## Amino acids and related amines in 24-hour urine of salt-insensitive adults on a low-sodium Western-style diet

Urine was taken from normotensive participants in the DASH-Sodium trial who followed a typical Western-style control diet. Their blood pressure barely changed between the low- and high-sodium feeding periods, so they were classed as salt-insensitive. The samples are 24-hour collections from the fourth week of the low-sodium period. They were acidified at collection and analysed for amino acids and related amines by targeted LC-MS/MS.

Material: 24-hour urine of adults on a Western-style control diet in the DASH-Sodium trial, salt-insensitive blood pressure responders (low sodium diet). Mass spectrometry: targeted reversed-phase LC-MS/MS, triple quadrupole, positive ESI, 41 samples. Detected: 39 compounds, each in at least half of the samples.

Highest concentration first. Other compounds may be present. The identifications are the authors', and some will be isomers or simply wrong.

| rank | compound | found in |
| --- | --- | --- |
| 1 | 1-Methylhistidine | 41/41 |
| 2 | Glycine | 41/41 |
| 3 | Histidine | 41/41 |
| 4 | Taurine | 41/41 |
| 5 | Glutamine | 41/41 |
| 6 | 3-Methylhistidine | 41/41 |
| 7 | Ethanolamine | 41/41 |
| 8 | Alanine | 41/41 |
| 9 | Serine | 41/41 |
| 10 | Lysine | 41/41 |
| 11 | Threonine | 41/41 |
| 12 | Anserine | 37/41 |
| 13 | Asparagine | 41/41 |
| 14 | Tyrosine | 41/41 |
| 15 | 3-Aminoisobutyric acid | 41/41 |
| 16 | Tryptophan | 41/41 |
| 17 | Phenylalanine | 41/41 |
| 18 | 2-Aminoadipic acid | 41/41 |
| 19 | Valine | 41/41 |
| 20 | Cystine | 41/41 |
| 21 | Glutamic acid | 41/41 |
| 22 | Leucine | 41/41 |
| 23 | Carnosine | 31/41 |
| 24 | beta-Alanine | 41/41 |
| 25 | Arginine | 41/41 |
| 26 | Proline | 41/41 |
| 27 | Isoleucine | 41/41 |
| 28 | Ornithine | 41/41 |
| 29 | Citrulline | 39/41 |
| 30 | Methionine | 41/41 |
| 31 | 2-Aminobutyric acid | 41/41 |
| 32 | Cystathionine | 41/41 |
| 33 | Hydroxyproline | 40/41 |
| 34 | Hydroxylysine | 40/41 |
| 35 | Phosphoethanolamine | 41/41 |
| 36 | Aspartic acid | 38/41 |
| 37 | 4-Aminobutyric acid | 41/41 |
| 38 | Sarcosine | 30/41 |
| 39 | allo-Isoleucine | 36/41 |

This pattern fits a meat-containing diet and the normal renal handling of amino acids.